== 2-hydroxyacyl-CoA lyase 2 (ILVBL) in Gallus gallus ==

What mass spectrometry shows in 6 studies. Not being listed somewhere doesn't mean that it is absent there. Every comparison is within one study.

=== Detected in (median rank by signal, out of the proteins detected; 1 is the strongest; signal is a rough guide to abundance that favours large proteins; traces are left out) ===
  liver: rank 620 of 5300 (1 study)
  midbrain: rank 1700 of 5800 (1 study)
  brain: rank 2100 of 6300 (1 study)
  bursa of Fabricius (Gallus gallus with Reticuloendotheliosis virus): rank 2700 of 5600 (1 study)
  chondrogenic micromass culture: rank 2900 of 5900 (1 study)

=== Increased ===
  chondrogenic micromass cultures from chicken embryonic limb bud chondroprogenitor cells; day 15 vs day 1 of chondrogenic culture: 2.4-fold (n=3)
  chondrogenic micromass cultures from chicken embryonic limb bud chondroprogenitor cells; day 6 vs day 1 of chondrogenic culture: 2.7-fold (n=3)

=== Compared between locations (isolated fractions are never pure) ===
  Gallus gallus embryo cells; migrasomes (collagen) vs cell body: 2.3-fold higher (n=3)